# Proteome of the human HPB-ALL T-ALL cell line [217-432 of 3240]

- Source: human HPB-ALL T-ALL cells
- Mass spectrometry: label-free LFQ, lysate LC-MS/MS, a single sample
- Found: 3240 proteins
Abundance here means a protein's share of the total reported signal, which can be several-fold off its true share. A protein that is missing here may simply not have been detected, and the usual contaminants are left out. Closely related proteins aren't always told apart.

gene	accession	protein	amount (ppm)
PRDX6	P30041	Peroxiredoxin-6	820
SSRP1	Q08945	FACT complex subunit SSRP1	820
TKT	P29401	Transketolase	810
RPL13	P26373	Large ribosomal subunit protein eL13	810
PGD	P52209	6-phosphogluconate dehydrogenase, decarboxylating	810
CHD4	Q14839	Chromodomain-helicase-DNA-binding protein 4	810
EIF3A	Q14152	Eukaryotic translation initiation factor 3 subunit A	800
RBBP7	Q16576	Histone-binding protein RBBP7	800
CAPZB	P47756	F-actin-capping protein subunit beta	800
DDX3X/DDX4	O00571	ATP-dependent RNA helicase DDX3X	800
RPS6	P62753	Small ribosomal subunit protein eS6	780
FBL	P22087	rRNA 2'-O-methyltransferase fibrillarin	780
SEPTIN7/SEPTIN14	Q16181	Septin-7	780
PHGDH	O43175	D-3-phosphoglycerate dehydrogenase	780
EEF1B2	P24534	Elongation factor 1-beta	780
PSMA5	P28066	Proteasome subunit alpha type-5	780
RUVBL2	Q9Y230	RuvB-like 2	780
SET	Q01105	Protein SET	770
PPP2R1A	P30153	Serine/threonine-protein phosphatase 2A 65 kDa regulatory subunit A alpha isoform	770
MYL6	P60660	Myosin light polypeptide 6	770
PRDX3	P30048	Thioredoxin-dependent peroxide reductase, mitochondrial	760
RPL23	P62829	Large ribosomal subunit protein uL14	760
GART	P22102	Trifunctional purine biosynthetic protein adenosine-3	760
ARHGDIA	P52565	Rho GDP-dissociation inhibitor 1	760
ACTN4/ACTN3	O43707	Alpha-actinin-4	750
HSPH1	Q92598	Heat shock protein 105 kDa	740
DDB1	Q16531	DNA damage-binding protein 1	740
DHX15	O43143	ATP-dependent RNA helicase DHX15	740
RPL30	P62888	Large ribosomal subunit protein eL30	730
PRMT1/PRMT8	Q99873	Protein arginine N-methyltransferase 1	730
AHCY	P23526	Adenosylhomocysteinase	720
MAPRE1	Q15691	Microtubule-associated protein RP/EB family member 1	720
ACLY	P53396	ATP-citrate synthase	720
EVL	Q9UI08	Ena/VASP-like protein	710
RPS19	P39019	Small ribosomal subunit protein eS19	700
P4HB	P07237	Protein disulfide-isomerase	700
MACROH2A1	O75367	Core histone macro-H2A.1	700
HINT1	P49773	Adenosine 5'-monophosphoramidase HINT1	700
HNRNPDL	O14979	Heterogeneous nuclear ribonucleoprotein D-like	700
PSMA7/PSMA8	O14818	Proteasome subunit alpha type-7	700
RBBP4	Q09028	Histone-binding protein RBBP4	700
HNRNPUL2	Q1KMD3	Heterogeneous nuclear ribonucleoprotein U-like protein 2	690
TALDO1	P37837	Transaldolase	690
XPO1	O14980	Exportin-1	690
CACYBP	Q9HB71	Calcyclin-binding protein	690
GTF2I/GTF2IRD2/GTF2IRD2B	P78347	General transcription factor II-I	690
EIF5A/EIF5AL1/EIF5A2	P63241	Eukaryotic translation initiation factor 5A-1	690
HNRNPH3	P31942	Heterogeneous nuclear ribonucleoprotein H3	680
GMPS	P49915	GMP synthase [glutamine-hydrolyzing]	670
RPL11	P62913	Large ribosomal subunit protein uL5	670
CAND1/CAND2	Q86VP6	Cullin-associated NEDD8-dissociated protein 1	670
CAP1/CAP2	Q01518	Adenylyl cyclase-associated protein 1	660
GLUD1/GLUD2	P00367	Glutamate dehydrogenase 1, mitochondrial	660
RPS27A/UBB/UBC	P62979	Ubiquitin-ribosomal protein eS31 fusion protein	660
RPS13	P62277	Small ribosomal subunit protein uS15	650
SNRPF	P62306	Small nuclear ribonucleoprotein F	650
YARS1	P54577	Tyrosine--tRNA ligase, cytoplasmic	650
RAC1	P63000	Ras-related C3 botulinum toxin substrate 1	640
EIF4A3	P38919	Eukaryotic initiation factor 4A-III	640
EIF2S3/EIF2S3B	P41091	Eukaryotic translation initiation factor 2 subunit 3	640
PPP2CA	P67775	Serine/threonine-protein phosphatase 2A catalytic subunit alpha isoform	640
C1QBP	Q07021	Complement component 1 Q subcomponent-binding protein, mitochondrial	640
COPA	P53621	Coatomer subunit alpha	630
PARP1	P09874	Poly [ADP-ribose] polymerase 1	630
UPF1	Q92900	Regulator of nonsense transcripts 1	630
SAFB	Q15424	Scaffold attachment factor B1	630
RPS25	P62851	Small ribosomal subunit protein eS25	630
EIF3B	P55884	Eukaryotic translation initiation factor 3 subunit B	620
FUS	P35637	RNA-binding protein FUS	620
RPS14	P62263	Small ribosomal subunit protein uS11	620
IARS1	P41252	Isoleucine--tRNA ligase, cytoplasmic	620
PAK2	Q13177	Serine/threonine-protein kinase PAK 2	620
PTGES3	Q15185	Prostaglandin E synthase 3	620
ACOT7/ACOT7L	O00154	Cytosolic acyl coenzyme A thioester hydrolase	620
DDX21	Q9NR30	Nucleolar RNA helicase 2	610
LUC7L2	Q9Y383	Putative RNA-binding protein Luc7-like 2	610
ARF1/ARF3	P84077	ADP-ribosylation factor 1	610
CDK1/CDK3/CDK15/…	P06493	Cyclin-dependent kinase 1	610
EIF4G1/C7orf57	Q04637	Eukaryotic translation initiation factor 4 gamma 1	610
SMARCA5	O60264	SWI/SNF-related matrix-associated actin-dependent regulator of chromatin subfamily A member 5	600
G3BP1	Q13283	Ras GTPase-activating protein-binding protein 1	600
PHB1	P35232	Prohibitin 1	600
CAD/CPS1	P27708	Multifunctional protein CAD	590
SRSF7	Q16629	Serine/arginine-rich splicing factor 7	590
RPS16	P62249	Small ribosomal subunit protein uS9	590
GLO1	Q04760	Lactoylglutathione lyase	590
EFTUD2	Q15029	116 kDa U5 small nuclear ribonucleoprotein component	590
RPL27	P61353	Large ribosomal subunit protein eL27	580
EIF3C	Q99613	Eukaryotic translation initiation factor 3 subunit C	580
SND1	Q7KZF4	Staphylococcal nuclease domain-containing protein 1	580
TPT1/TPT1P8	P13693	Translationally-controlled tumor protein	580
PSMA1	P25786	Proteasome subunit alpha type-1	580
SMC1A	Q14683	Structural maintenance of chromosomes protein 1A	580
RPL14	P50914	Large ribosomal subunit protein eL14	570
SNRPB	P14678	Small nuclear ribonucleoprotein-associated proteins B and B'	570
RBM14	Q96PK6	RNA-binding protein 14	570
BUB3	O43684	Mitotic checkpoint protein BUB3	570
PSMA4	P25789	Proteasome subunit alpha type-4	570
MAT2A/MAT1A	P31153	S-adenosylmethionine synthase isoform type-2	570
KARS1	Q15046	Lysine--tRNA ligase	570
CBX5	P45973	Chromobox protein homolog 5	560
TXN	P10599	Thioredoxin	560
LRPPRC	P42704	Leucine-rich PPR motif-containing protein, mitochondrial	550
RPL10/RPL10L	P27635	Large ribosomal subunit protein uL16	550
KPNA2	P52292	Importin subunit alpha-1	550
SHMT2	P34897	Serine hydroxymethyltransferase, mitochondrial	550
ADH5	P11766	Alcohol dehydrogenase class-3	540
NUDC	Q9Y266	Nuclear migration protein nudC	540
ERH	P84090	Enhancer of rudimentary homolog	540
ESD	P10768	S-formylglutathione hydrolase	540
CDK6	Q00534	Cyclin-dependent kinase 6	540
CS	O75390	Citrate synthase, mitochondrial	540
DNMT1	P26358	DNA (cytosine-5)-methyltransferase 1	540
SUB1	P53999	Activated RNA polymerase II transcriptional coactivator p15	530
FEN1	P39748	Flap endonuclease 1	530
PPP1CA	P62136	Serine/threonine-protein phosphatase PP1-alpha catalytic subunit	530
PRKCSH	P14314	Glucosidase 2 subunit beta	530
SF3A1	Q15459	Splicing factor 3A subunit 1	530
RPL8	P62917	Large ribosomal subunit protein uL2	530
H2AZ2/H2AZ1	Q71UI9	Histone H2A.V	530
NOP56	O00567	Nucleolar protein 56	530
NAPA/NAPB	P54920	Alpha-soluble NSF attachment protein	530
PTPN6	P29350	Tyrosine-protein phosphatase non-receptor type 6	520
TPR	P12270	Nucleoprotein TPR	520
MTA2	O94776	Metastasis-associated protein MTA2	520
VARS1	P26640	Valine--tRNA ligase	520
SRSF6	Q13247	Serine/arginine-rich splicing factor 6	520
SEPTIN1	Q8WYJ6	Septin-1	520
HDGF	P51858	Hepatoma-derived growth factor	520
SLC25A3	Q00325	Solute carrier family 25 member 3	520
EIF2S1	P05198	Eukaryotic translation initiation factor 2 subunit 1	520
U2AF2	P26368	Splicing factor U2AF 65 kDa subunit	520
RPN1	P04843	Dolichyl-diphosphooligosaccharide--protein glycosyltransferase subunit 1	520
RPL17	P18621	Large ribosomal subunit protein uL22	520
ATP5PO	P48047	ATP synthase peripheral stalk subunit OSCP, mitochondrial	510
LARS1	Q9P2J5	Leucine--tRNA ligase, cytoplasmic	510
NHERF1	O14745	Na(+)/H(+) exchange regulatory cofactor NHE-RF1	510
SRSF2	Q01130	Serine/arginine-rich splicing factor 2	500
RPL9	P32969	Large ribosomal subunit protein uL6	500
H2AC6/H2AC25/H2AC4	Q93077	Histone H2A type 1-C	500
PRPS2	P11908	Ribose-phosphate pyrophosphokinase 2	500
SEPTIN6	Q14141	Septin-6	500
YWHAH	Q04917	14-3-3 protein eta	500
SRP9	P49458	Signal recognition particle 9 kDa protein	500
SLC3A2	P08195	Amino acid transporter heavy chain SLC3A2	490
NACA/NACA4P	Q13765	Nascent polypeptide-associated complex subunit alpha	490
MARCKS	P29966	Myristoylated alanine-rich C-kinase substrate	490
PPIB	P23284	Peptidyl-prolyl cis-trans isomerase B	490
TARS1	P26639	Threonine--tRNA ligase 1, cytoplasmic	490
SMC3	Q9UQE7	Structural maintenance of chromosomes protein 3	480
RPS15A	P62244	Small ribosomal subunit protein uS8	480
ATP2A3	Q93084	Sarcoplasmic/endoplasmic reticulum calcium ATPase 3	480
LEF1/TCF7L2	Q9UJU2	Lymphoid enhancer-binding factor 1	480
HDAC1	Q13547	Histone deacetylase 1	480
ATP1A1/ATP1A2/ATP1A4/…	P05023	Sodium/potassium-transporting ATPase subunit alpha-1	480
PUF60	Q9UHX1	Poly(U)-binding-splicing factor PUF60	480
HP1BP3	Q5SSJ5	Heterochromatin protein 1-binding protein 3	480
SMC2	O95347	Structural maintenance of chromosomes protein 2	480
PSMB1	P20618	Proteasome subunit beta type-1	480
LRRC59	Q96AG4	Leucine-rich repeat-containing protein 59	470
SAE1	Q9UBE0	SUMO-activating enzyme subunit 1	470
RAB11B/RAB11A/RAB25	Q15907	Ras-related protein Rab-11B	470
CTPS1	P17812	CTP synthase 1	470
RPS28	P62857	Small ribosomal subunit protein eS28	470
IMMT	Q16891	MICOS complex subunit MIC60	470
CANX	P27824	Calnexin	470
PHB2	Q99623	Prohibitin-2	470
SPTBN1	Q01082	Spectrin beta chain, non-erythrocytic 1	470
USP14	P54578	Ubiquitin carboxyl-terminal hydrolase 14	460
SEPTIN2	Q15019	Septin-2	460
UBE2N/UBE2NL	P61088	Ubiquitin-conjugating enzyme E2 N	460
IMPDH2	P12268	Inosine-5'-monophosphate dehydrogenase 2	460
YWHAG	P61981	14-3-3 protein gamma	460
MYL12A/MYL12B/MYL9	P19105	Myosin regulatory light chain 12A	460
DDX6	P26196	Probable ATP-dependent RNA helicase DDX6	460
ANP32B	Q92688	Acidic leucine-rich nuclear phosphoprotein 32 family member B	460
RPS26/RPS26P11	P62854	Small ribosomal subunit protein eS26	450
HYOU1/TEX15	Q9Y4L1	Hypoxia up-regulated protein 1	450
RBM39	Q14498	RNA-binding protein 39	450
RPL18A	Q02543	Large ribosomal subunit protein eL20	450
RPL21	P46778	Large ribosomal subunit protein eL21	450
TBCA	O75347	Tubulin-specific chaperone A	450
RPS5	P46782	Small ribosomal subunit protein uS7	450
EWSR1	Q01844	RNA-binding protein EWS	450
RAB7A	P51149	Ras-related protein Rab-7a	450
EIF3E	P60228	Eukaryotic translation initiation factor 3 subunit E	440
DCTPP1	Q9H773	dCTP pyrophosphatase 1	440
RPL22	P35268	Large ribosomal subunit protein eL22	440
HK1/HKDC1	P19367	Hexokinase-1	440
UBA2	Q9UBT2	SUMO-activating enzyme subunit 2	440
MARCKSL1	P49006	MARCKS-related protein	440
SERBP1	Q8NC51	SERPINE1 mRNA-binding protein 1	440
SNU13	P55769	NHP2-like protein 1	430
EIF3L	Q9Y262	Eukaryotic translation initiation factor 3 subunit L	430
SSB	P05455	Lupus La protein	430
RPL24	P83731	Large ribosomal subunit protein eL24	430
DDX1	Q92499	ATP-dependent RNA helicase DDX1	420
HNRNPUL1	Q9BUJ2	Heterogeneous nuclear ribonucleoprotein U-like protein 1	420
SNRNP70	P08621	U1 small nuclear ribonucleoprotein 70 kDa	420
COPB2	P35606	Coatomer subunit beta'	420
PDIA6	Q15084	Protein disulfide-isomerase A6	420
RPL23A	P62750	Large ribosomal subunit protein uL23	420
DEK	P35659	Protein DEK	420
PDIA4	P13667	Protein disulfide-isomerase A4	420
RALY	Q9UKM9	RNA-binding protein Raly	420
DNAJA1	P31689	DnaJ homolog subfamily A member 1	420
HCLS1	P14317	Hematopoietic lineage cell-specific protein	410
CCAR2	Q8N163	Cell cycle and apoptosis regulator protein 2	410
LAP3	P28838	Cytosol aminopeptidase	410
RCC1	P18754	Regulator of chromosome condensation	410
RPL31	P62899	Large ribosomal subunit protein eL31	410
LBR	Q14739	Delta(14)-sterol reductase LBR	410
PSMD2	Q13200	26S proteasome non-ATPase regulatory subunit 2	400
DDX46	Q7L014	Probable ATP-dependent RNA helicase DDX46	400
PFKP	Q01813	ATP-dependent 6-phosphofructokinase, platelet type	400
EIF3I	Q13347	Eukaryotic translation initiation factor 3 subunit I	400